ZNF106, Zinc finger protein 106 in Homo sapiens [Q9H2Y7] (entries 1 to 164 of 329)

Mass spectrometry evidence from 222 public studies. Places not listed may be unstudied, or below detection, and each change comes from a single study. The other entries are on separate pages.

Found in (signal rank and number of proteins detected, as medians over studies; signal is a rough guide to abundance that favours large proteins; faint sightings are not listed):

• D283 Med cells  rank 1500 of 9600 (1 study)
• SW620 cells  rank 1400 of 7300 (2 studies, 950 to 1900)
• naive pluripotent stem cells  rank 1100 of 4300 (1 study)
• SK-BR-3 cells  rank 1300 of 5700 (2 studies, 580 to 2000)
• 2-cell embryo  rank 1400 of 6100 (1 study)
• MEL202 R625G-DEG cells  rank 1700 of 7900 (1 study)
• hCMEC/D3 cells  rank 1100 of 3200 (1 study)
• Flp-In 293 cells  rank 1700 of 7700 (1 study)
• MO3.13 cells  rank 840 of 1600 (1 study)
• SW480 cells  rank 2000 of 7900 (3 studies, 770 to 6100)
• skeletal muscle  rank 1700 of 5100 (1 study)
• RKO cells  rank 2000 of 7100 (2 studies, 950 to 3100)
• KM12SM cells  rank 2100 of 6700 (1 study)
• KBM-7 cells  rank 2200 of 7500 (1 study)
• germinal vesicle oocytes  rank 2000 of 6000 (1 study)
• trophectoderm-like cells  rank 2400 of 8600 (1 study)
• KM12C cells  rank 2100 of 6800 (1 study)
• MDA-MB-231-LM2 cells  rank 2200 of 5600 (1 study)
• OCI-Ly1 cells  rank 2700 of 7900 (1 study)
• JJN-3 cells  rank 2800 of 8400 (1 study)
• THP-1 macrophages  rank 1900 of 4000 (2 studies, 520 to 3300)
• IMR-90 cells  rank 2700 of 7500 (1 study)
• AML cells  rank 2600 of 6600 (1 study)
• RC-K8 cells  rank 2900 of 7800 (1 study)
• 451Lu cells  rank 2000 of 4000 (1 study)
• NCI-H929 cells  rank 3000 of 8500 (1 study)
• MCF7 cells  rank 2800 of 7200 (7 studies, 830 to 5100)
• vertebra bone marrow  rank 2500 of 5400 (1 study)
• pelvis bone marrow  rank 2500 of 5500 (1 study)
• embryoid bodies  rank 2800 of 7200 (1 study)
• NALM-6 cells  rank 3100 of 8100 (1 study)
• SUM159PT cells  rank 2800 of 6400 (3 studies, 2600 to 4400)
• cultured breast cell line  rank 3000 of 6900 (1 study)
• T47D cells  rank 2600 of 5600 (1 study)
• HEK293 Flp-In cells  rank 3300 of 8400 (1 study)
• LS180 cells  rank 3800 of 11000 (1 study)
• K029A cells  rank 2900 of 6600 (1 study)
• induced pluripotent stem cells  rank 3200 of 7700 (10 studies, middle half 2500 to 4100)
• HepG2 cells  rank 3300 of 8200 (3 studies, 1800 to 4200)
• Jurkat cells  rank 3400 of 8400 (2 studies, 1500 to 5200)
• A2780 cells  rank 3200 of 7300 (1 study)
• 293T cells (Homo sapiens with Severe acute respiratory syndrome coronavirus 2)  rank 3300 of 7600 (1 study)
• iPSC-derived midbrain progenitor cells  rank 3100 of 6700 (1 study)
• 293T cells  rank 3400 of 7600 (1 study)
• Huh7 cells (Homo sapiens with Severe acute respiratory syndrome coronavirus 2)  rank 3500 of 7600 (1 study)
• embryonic stem cells  rank 3400 of 7200 (5 studies, 1700 to 6200)
• THP-1 cells  rank 2800 of 4800 (3 studies, 2700 to 3000)
• Flp-In T-REx 293 cells  rank 3700 of 8300 (1 study)
• VL-17A cells  rank 3100 of 6100 (1 study)
• Merkel cell carcinoma xenograft tumor (Homo sapiens with Mus musculus)  rank 4200 of 11000 (1 study)
• cultured cancer cells  rank 3700 of 8300 (1 study)
• HT-29 cells  rank 3900 of 9100 (3 studies, 2000 to 6600)
• 1321N1 cells  rank 4300 of 11000 (1 study)
• NT2 cells  rank 3200 of 6100 (2 studies, 1500 to 4900)
• BT-474 cells  rank 3100 of 5600 (1 study)
• SK-MEL-28 cells  rank 4300 of 11000 (1 study)
• MDA-MB-468 cells  rank 3400 of 6700 (3 studies, 2300 to 4500)
• mesenchymal stem cells  rank 3500 of 6900 (2 studies, 2400 to 4600)
• LS1034 cells  rank 3800 of 7900 (1 study)
• BT-20 cells  rank 3800 of 8100 (1 study)
• HEK293T cells  rank 3600 of 7200 (12 studies, middle half 3100 to 5100)
• KYSE-270 cells  rank 3900 of 8300 (1 study)
• A375 cells  rank 3700 of 7500 (2 studies, 3700 to 3800)
• colon mucosa  rank 3000 of 4900 (1 study)
• HaCaT cells  rank 3700 of 7100 (2 studies, 3500 to 3900)
• HT-1080 cells  rank 4100 of 8500 (2 studies, 3800 to 4400)
• HMC3 cells  rank 4100 of 8100 (2 studies, 3400 to 4700)
• A-498 cells  rank 3900 of 7400 (1 study)
• PL-21 cells  rank 3500 of 5700 (1 study)
• K562 cells  rank 4000 of 7500 (8 studies, middle half 3700 to 4700)
• SEM cells  rank 4200 of 8100 (1 study)
• blastocyst  rank 3500 of 5800 (1 study)
• A549 cells  rank 4500 of 9300 (3 studies, 4400 to 6300)
• MM.1S cells  rank 4100 of 7600 (2 studies, 3500 to 4700)
• MIA PaCa-2 cells  rank 3600 of 6000 (2 studies, 2500 to 4800)
• HAP1 cells  rank 4100 of 7400 (6 studies, 2000 to 4500)
• Huh7 cells  rank 4100 of 7600 (3 studies, 3400 to 4400)
• colon organoids  rank 4200 of 7500 (1 study)
• HEK293 cells  rank 4200 of 7700 (11 studies, middle half 3400 to 4700)
• MD55A3 cells  rank 4200 of 7700 (1 study)
• SH-SY5Y cells  rank 4700 of 9400 (3 studies, 3700 to 5100)
• U2OS cells  rank 4600 of 9000 (2 studies, 2500 to 6700)
• LM2 cells  rank 4200 of 7400 (1 study)
• THP-1 macrophages (Homo sapiens with Vaccinia virus)  rank 4100 of 7200 (1 study)
• liver sinusoidal endothelial cells  rank 4000 of 6800 (1 study)
• OCI-AML3 cells  rank 3800 of 6000 (1 study)
• SU.86.86 cells  rank 4400 of 7900 (1 study)
• PLB-985 cells  rank 3900 of 5900 (1 study)
• JeKo-1 cells  rank 3800 of 5500 (1 study)
• HMy2.C1R cells  rank 4500 of 7700 (1 study)
• SK-MEL-2 cells  rank 4100 of 6600 (1 study)
• NCI-H1568 cells  rank 4400 of 7200 (1 study)
• umbilical vein endothelial cells  rank 4200 of 6700 (1 study)
• TIG-3 cells  rank 4200 of 6700 (1 study)
• iPSC-derived cardiomyocytes  rank 5400 of 11000 (1 study)
• HaCaT cells (Homo sapiens with Human alphaherpesvirus 1)  rank 4200 of 6600 (1 study)
• U-937 cells  rank 4000 of 5800 (3 studies, 1600 to 4300)
• HCT116 cells  rank 5000 of 9000 (3 studies, 980 to 5200)
• fibroblasts  rank 4700 of 7600 (1 study)
• iPSC-derived retinal pigment epithelium  rank 4700 of 7600 (1 study)
• A673 cells  rank 4300 of 6300 (1 study)
• TEX cells  rank 4500 of 6800 (1 study)
• N/TERT-1 keratinocytes  rank 4500 of 6900 (1 study)
• WM239A cells  rank 4700 of 7200 (1 study)
• MelJuSo cells  rank 4500 of 6700 (1 study)
• kidney tubular epithelial cells  rank 5400 of 9200 (1 study)
• PANC-1 cells  rank 5300 of 8600 (1 study)
• HFFF-TERT fibroblasts (Homo sapiens with human cytomegalovirus)  rank 4900 of 7300 (1 study)
• foreskin fibroblasts  rank 5000 of 7200 (1 study)
• renal proximal tubular epithelial cells  rank 5200 of 7500 (1 study)
• T-REx-293 cells  rank 5700 of 8900 (1 study)
• PC-3 cells  rank 6000 of 9000 (1 study)
• SNU-C5 cells (Homo sapiens with Escherichia coli)  rank 6000 of 9100 (1 study)

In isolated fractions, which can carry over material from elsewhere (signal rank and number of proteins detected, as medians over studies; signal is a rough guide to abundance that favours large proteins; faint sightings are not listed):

• SiHa cells, cytoplasm  rank 500 of 2200 (1 study)
• HEK293 cells, Sarkosyl-soluble fraction  rank 670 of 3300 (1 study)
• Huh7 cells, nucleus  rank 930 of 4200 (1 study)
• HEK293 cells, chromatin  rank 1100 of 4500 (1 study)

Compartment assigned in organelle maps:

• nucleus  NCI-H1975 cells, Flp-In 293 cells
• nucleus, including speckles  HCC827 cells, NCI-H322 cells
• nucleolus  HEK293 cells

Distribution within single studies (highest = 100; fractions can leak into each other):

• HCC1187 cells 100, SK-BR-3 cells 84, HCC1937 cells 80, LCC2 cells 78, down to MCF7 cells 53
• induced pluripotent stem cells 100, embryoid bodies 62, foreskin fibroblasts 24
• induced pluripotent stem cells 100, HT-29 cells 56, RKO cells 33
• KYSE-270 cells 100, SU.86.86 cells 74, TT cells 13, COR-L24 cells 8
• induced pluripotent stem cells 100, HUVEC 11, iPSC-derived endothelial cells 4
• HEK293T cells 100, U2OS cells 68, RPE1 cells 58, HCT116 cells 43
• fractions of neural stem cells: nucleus 100, whole 54, cytosol 44

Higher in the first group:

• EBV infection (4 days) vs uninfected — primary B cells isolated from human peripheral blood and cultured — 1.6x (n=3)
• heat shock vs control — crude chromatin fraction of human HEK293 cells — 1.6x (n=3)
• MLN4924 (2 µM, 24 h) vs DMSO — human HEK293T cells — 1.7x (n=3)
• HBO1 overexpression vs empty vector — human HEK293T cells — quantified only in HBO1 overexpression (n=3)
• cPDS vs untreated — human HEK293T cells — 1.6x (n=5)
• MG132 (from 2 h after infection) vs no MG132, in vaccinia virus infection at 12 h — human HFFF-TERT fibroblasts — 2x (n=3)
• elesclomol with CuCl2 vs vehicle (DMSO) — human HT-1080 fibrosarcoma cells — 1.4x (n=3)
• NCGC-6782 (1 µM, 24 h) vs DMSO — human HT-1080 cells — 1.7x (n=4)
• 8 uM Bortezomib (4 h) vs untreated, senescent cells — human IMR90 lung fibroblasts — 1.5x (n=4)
• iPSC 201B7 vs parental dermal fibroblasts — human induced pluripotent stem cells 201B7 vs human dermal fibroblasts HDF1388 in culture — 3.3x (n=3)
• CDS2 knockout vs control sgRNA — human K562 leukemia cells — 1.6x (n=4)
• CD44 siRNA knockdown vs control — human MDA-MB-468 breast cancer cells — 1.5x (n=3)
• 12 h after enzymatic dissociation vs undissociated monolayer — human induced pluripotent stem cell-derived retinal pigment epithelium monolayers — 1.4x (n=3)
• 48 h after enzymatic dissociation vs undissociated monolayer — human induced pluripotent stem cell-derived retinal pigment epithelium monolayers — 1.7x (n=3)

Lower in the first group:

• gefitinib (48 h) vs untreated, both with control siRNA — human A431 epidermoid carcinoma cells — 1.3x (n=3)
• osteogenic induction for 14 days vs growth medium (day 0), mock control cells — human ASC/TERT1 adipose-derived mesenchymal stem cells carrying an empty vector — 1.9x (n=3)
• SARS-CoV-2 infection (24 h) vs mock — human Calu-3 cells — 1.3x (n=3)
• cortical organoids (IDMA medium) vs undifferentiated iPSCs — 10-week cortical organoids differentiated from human induced pluripotent stem cells vs human induced pluripotent stem cells (UCLiOO017-A-1 line) — quantified only in iPSC (n=3)
• Torin vs DMSO — cultured human cells (FamC set) — 1.4x (n=4)
• Torin vs DMSO — cultured human cells (FamB set) — 1.3x (n=4)
• embryoid bodies vs iPSCs — embryoid bodies differentiated from human hi12 iPSCs vs human hi12 induced pluripotent stem cells — 1.6x (n=3)
• embryoid body differentiation vs undifferentiated stem cells — embryoid bodies differentiated from human H9 embryonic stem cells vs human H9 embryonic stem cells — 1.5x (n=3)
• embryoid body differentiation vs undifferentiated stem cells — embryoid bodies differentiated from human HS980 embryonic stem cells vs human HS980 embryonic stem cells — 1.6x (n=3)
• doxycycline-induced SPG7 E409Q vs uninduced (DMSO) — human HEK cells with inducible His-tagged SPG7 — 1.8x (n=5)
• venetoclax-azacitidine resistant subline vs parental — human HL-60 acute myeloid leukemia cells — 2x (n=4)
• narciclasine (24 h) vs DMSO — human HMC3 microglial cells — 1.6x (n=3)
• Torin2 (24 h) vs DMSO — human HMC3 microglial cells — 2x (n=3)
• Inflachromene (5 days) vs untreated — proliferative early-passage human IMR90 lung fibroblasts — 2.1x (n=3)
• induced hepatocytes vs iPSCs, both control — induced hepatocytes differentiated from human iPSCs in culture vs human induced pluripotent stem cells — 1.9x (n=5)
• Ngn2-induced neurons (18 days) vs hiPSCs — human hiPSC-derived Ngn2-induced neurons vs human hiPSCs — 12x (n=2)
• day 1 vs day 0 of neuronal differentiation — H9 human embryonic stem cells differentiating into induced neurons by NGN2 induction — 1.4x (n=2)
• day 2 vs day 0 of neuronal differentiation — H9 human embryonic stem cells differentiating into induced neurons by NGN2 induction — 1.7x (n=2)
• day 4 vs day 0 of neuronal differentiation — H9 human embryonic stem cells differentiating into induced neurons by NGN2 induction — 2.5x (n=2)
• day 6 vs day 0 of neuronal differentiation — H9 human embryonic stem cells differentiating into induced neurons by NGN2 induction — 3x (n=2); this study has 3 more such comparisons
• day 7 of neuronal induction vs undifferentiated iPSCs — human iPSC-derived cells carrying doxycycline-inducible NGN2, cultured feeder-free — quantified only in iPSC (n=3)
• day 14 of neuronal induction vs undifferentiated iPSCs — human iPSC-derived cells carrying doxycycline-inducible NGN2, cultured feeder-free — quantified only in iPSC (n=3)
• ML792 (400 nM, 48 h) vs DMSO vehicle — human ChiPS4 induced pluripotent stem cells — 1.9x (n=4)